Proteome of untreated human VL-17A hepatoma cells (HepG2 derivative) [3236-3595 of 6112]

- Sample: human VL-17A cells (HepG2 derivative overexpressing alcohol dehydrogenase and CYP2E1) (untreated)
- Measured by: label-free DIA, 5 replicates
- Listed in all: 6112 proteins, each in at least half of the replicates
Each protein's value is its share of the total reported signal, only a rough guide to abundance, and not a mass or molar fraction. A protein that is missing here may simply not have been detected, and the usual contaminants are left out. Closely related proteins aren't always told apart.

Gene	Share (ppm)	Found in
SCPEP1	27	5/5
HEATR3	27	5/5
CCN2	27	5/5
TBL2	27	5/5
PPP1R8	27	5/5
VTI1B	27	5/5
RAB8B	27	5/5
DUSP12	27	5/5
WASF3	27	5/5
ZMYM4	27	5/5
SAP130	27	5/5
GIPC1	27	5/5
CD74	27	5/5
DMAP1	27	5/5
BCCIP	27	5/5
PLXNB1	27	5/5
D2HGDH	27	5/5
AKAP8	27	5/5
SPC24	27	5/5
CHD1	27	5/5
ELOA	27	5/5
ABHD11	27	5/5
RBBP5	27	5/5
RABGGTB	27	5/5
CASP10	27	5/5
GNPNAT1	27	5/5
GPR179	27	5/5
MNAT1	27	5/5
FXR2	27	5/5
NGEF	27	5/5
CDC40	27	5/5
VEZF1	27	5/5
COPG2	27	5/5
PIGS	27	5/5
PALS2	27	5/5
CTSH	27	5/5
SYAP1	27	5/5
PPM1A	27	5/5
MRTFB	27	5/5
ENPP1	27	5/5
PPP1R21	27	5/5
SMIM20	27	5/5
THOC6	27	5/5
TMF1	27	5/5
LYRM1	27	5/5
CNNM4	27	5/5
KYNU	27	5/5
GPHN	27	5/5
PIH1D1	27	5/5
MTRR	27	5/5
PRCP	27	5/5
PMM1	27	5/5
DCAKD	27	5/5
SIN3A	26	5/5
ARSA	26	5/5
EXOC7	26	5/5
PTPRK	26	5/5
WDCP	26	5/5
AARS2	26	5/5
Mgu	26	5/5
FST	26	5/5
CEP131	26	5/5
SPECC1L	26	5/5
SULT1A2	26	5/5
PYGL	26	5/5
TMA7	26	5/5
RIOK3	26	5/5
TRMT2A	26	5/5
DLGAP5	26	5/5
POLR1E	26	5/5
SORBS2	26	5/5
FAM114A2	26	5/5
NOMO2	26	5/5
MRPL54	26	5/5
ACAP2	26	5/5
ACD	26	5/5
PHF14	26	5/5
SWAP70	26	5/5
FNDC3B	26	5/5
FDX2	26	5/5
RAF1	26	5/5
DDB2	26	5/5
ACOX2	26	5/5
AP1G1	26	5/5
PMPCA	26	5/5
UGT2B7	26	5/5
PPP4R2	26	5/5
RWDD1	26	5/5
GDF15	26	5/5
OAS3	26	5/5
NUB1	26	5/5
ADSL	26	5/5
CRLF1	26	5/5
LPCAT4	26	5/5
ANKRD28	26	5/5
TBC1D13	26	5/5
LENG1	26	5/5
JAK1	26	5/5
MSRB2	26	5/5
UBAC2	26	5/5
MARS2	26	5/5
NUP58	26	5/5
IRF9	26	5/5
PAPOLA	26	5/5
GNPDA1	26	5/5
CTH	26	5/5
PDCL3	26	5/5
CCDC50	26	5/5
SMARCA2	26	5/5
MCU	26	5/5
MDC1	26	5/5
CD320	26	5/5
KIAA1671	26	5/5
STIM1	26	5/5
EIF4A2	26	5/5
BLOC1S4	25	5/5
IRAK1	25	5/5
TYMS	25	5/5
KIF2A	25	5/5
TAB1	25	5/5
RRP36	25	5/5
GLS2	25	5/5
RTCA	25	5/5
CCDC106	25	5/5
SUGP1	25	5/5
DNAAF10	25	5/5
DAP	25	5/5
FBLIM1	25	5/5
GPX2	25	5/5
GOSR1	25	5/5
HMGA2	25	5/5
IDE	25	5/5
TPRKB	25	5/5
IGF2	25	5/5
HSPA14	25	5/5
EHD4	25	5/5
FDX1	25	5/5
ALAD	25	5/5
RABGGTA	25	5/5
YTHDC2	25	5/5
LRRFIP1	25	5/5
MOCOS	25	5/5
CDC42	25	5/5
TSC22D2	25	5/5
TRIM71	25	5/5
HEPACAM	25	5/5
RPS6KB2	25	5/5
SARDH	25	5/5
GYG1	25	5/5
ANKRD17	25	5/5
ZNF516	25	5/5
GGA3	25	5/5
GCC2	25	5/5
VASN	25	5/5
PDK1	25	5/5
USP36	25	5/5
BUD13	25	5/5
SF3B4	25	5/5
CYP24A1	25	5/5
FERMT2	25	5/5
CSTF1	25	5/5
PHLDB1	25	5/5
ARHGEF40	25	5/5
MED4	25	5/5
EXOC1	25	5/5
PPFIA1	25	5/5
MRPL57	25	5/5
DHX8	25	5/5
LRRFIP2	25	5/5
SBNO1	25	5/5
RRP7A	25	5/5
CTU2	25	5/5
DHRS11	25	5/5
NFKB1	25	5/5
DENND5B	25	5/5
INSR	25	5/5
TK1	25	5/5
ELAC2	25	5/5
ARID4A	25	5/5
MGAT1	25	5/5
ENTPD5	25	5/5
TSSC4	25	5/5
GSE1	25	5/5
ASPSCR1	25	5/5
SLC4A2	25	5/5
KANK4	25	5/5
EXOSC2	25	5/5
NUBP2	25	5/5
GSDME	25	5/5
WDHD1	25	5/5
FER	25	5/5
ERCC3	24	5/5
TNNT2	24	5/5
FNBP1L	24	5/5
CARMIL1	24	5/5
NUP43	24	5/5
KDM3A	24	5/5
CRIP1	24	5/5
RGN	24	5/5
CCDC59	24	5/5
SLC25A19	24	5/5
INAVA	24	5/5
CIAO1	24	5/5
S100P	24	5/5
RMI2	24	5/5
PSME3IP1	24	5/5
NCOR1	24	5/5
WDR91	24	5/5
MND1	24	5/5
PRCC	24	5/5
PTGR2	24	5/5
DUSP11	24	5/5
MON2	24	5/5
BEND7	24	5/5
ANAPC1	24	5/5
OSMR	24	5/5
CERT1	24	5/5
CHTOP	24	5/5
MVB12A	24	5/5
CHPT1	24	5/5
EMC3	24	5/5
RAB11FIP4	24	5/5
QRSL1	24	5/5
DERA	24	5/5
ZRANB2	24	5/5
EXOC4	24	5/5
FBH1	24	5/5
NCBP3	24	5/5
ANGPTL8	24	5/5
KIFC3	24	5/5
PLA2G15	24	5/5
DNMBP	24	5/5
HDAC4	24	5/5
MECR	24	5/5
BRD1	24	5/5
WAPL	24	5/5
C8orf33	24	5/5
RBIS	24	5/5
NSUN4	24	5/5
NVL	24	5/5
NDUFAF3	24	5/5
CHEK1	24	5/5
FAM25A/FAM25C/FAM25G	24	4/5
WBP4	24	5/5
COMMD1	24	5/5
PHF10	24	5/5
GAN	24	5/5
NHERF2	24	5/5
VAC14	24	5/5
ISCU	24	5/5
MTR	24	5/5
UCK2	24	5/5
BCLAF3	24	5/5
TIMELESS	24	5/5
MACROD1	24	5/5
SNAPIN	24	5/5
PPP1R14B	23	5/5
WDR3	23	5/5
FN3KRP	23	5/5
ASXL2	23	5/5
VRK2	23	5/5
CTR9	23	5/5
NME6	23	5/5
MDN1	23	5/5
CDC42BPB	23	5/5
SUDS3	23	5/5
INF2	23	5/5
ARL6IP6	23	5/5
LGALS3BP	23	5/5
CIRBP	23	5/5
TAF7	23	5/5
ABCC2	23	5/5
MDP1	23	5/5
EIF1AD	23	5/5
MCMBP	23	5/5
TSPYL1	23	5/5
WASL	23	5/5
TAF4	23	5/5
BIN3	23	5/5
ROBO1	23	5/5
BCL9L	23	5/5
ARHGEF1	23	5/5
MOB4	23	5/5
CAPNS1	23	5/5
LONP2	23	5/5
RUFY1	23	5/5
TASOR	23	5/5
GPATCH8	23	5/5
PLD3	23	5/5
MLH1	23	5/5
DST	23	5/5
DLGAP4	23	5/5
ACBD3	23	5/5
DYNC1I2	23	5/5
COQ6	23	5/5
RSL24D1	23	5/5
GGA2	23	5/5
TASOR2	23	5/5
TAF6L	23	5/5
AGO3	23	5/5
DHX29	23	5/5
SVIP	23	5/5
NUDT8	23	5/5
MRI1	23	5/5
CENATAC	23	5/5
COX6A1	23	5/5
KSR1	23	5/5
PTK2	23	5/5
SHROOM1	23	5/5
SH3BP4	23	5/5
CENPT	23	5/5
TNNI3	23	5/5
DIDO1	23	5/5
LAPTM4A	23	5/5
NCDN	23	5/5
HSPA13	23	5/5
MGA	23	5/5
HAUS6	23	5/5
SYTL1	23	5/5
VPS29	23	5/5
NOL8	23	5/5
STAU2	23	5/5
CHMP2B	23	5/5
SMG8	23	5/5
MAP2K4	23	5/5
APPL1	23	5/5
LMAN2L	23	5/5
CASP6	22	5/5
RPUSD2	22	5/5
ATF2	22	5/5
ABCD1	22	5/5
OTUD4	22	5/5
IRAK4	22	5/5
NAA35	22	5/5
USF2	22	5/5
DCAF7	22	5/5
LANCL1	22	5/5
FAM3C	22	5/5
PABPC1L	22	5/5
CUL2	22	5/5
COQ5	22	5/5
TNNI2	22	5/5
CHEK2	22	5/5
PNPLA6	22	5/5
HNF4A	22	5/5
ACTBL2	22	5/5
NADSYN1	22	5/5
KNOP1	22	5/5
SPTBN4	22	4/5
POU2F1	22	5/5
NES	22	5/5
SMG9	22	5/5
COG4	22	5/5
DAP3	22	5/5
HSD17B12	22	5/5
ARRB1	22	5/5
RFFL	22	5/5
PARS2	22	5/5
MLLT6	22	5/5
TUBGCP2	22	5/5